Back skin proteome of elderly versus young adult female rhesus macaques

Skin from the back was compared between young adult female rhesus macaques aged 7 to 8 years and elderly females aged 23 to 27. Skin aging involves remodeling of the dermal extracellular matrix.

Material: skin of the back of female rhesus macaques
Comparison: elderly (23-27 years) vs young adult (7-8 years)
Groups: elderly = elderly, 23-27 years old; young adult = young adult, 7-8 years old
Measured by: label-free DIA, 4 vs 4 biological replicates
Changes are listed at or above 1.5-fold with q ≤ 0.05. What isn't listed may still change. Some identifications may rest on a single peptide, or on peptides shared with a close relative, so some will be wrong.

Of 4786 proteins tested, 1 was higher and none lower in “elderly” than in “young adult”.

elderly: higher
gene	name	factor
EGK_20134	Serine protease HTRA1	7.8x

The serine protease HTRA1 was higher in elderly skin, by about 7.8-fold; HTRA1 degrades extracellular matrix components and modulates TGF-beta signaling.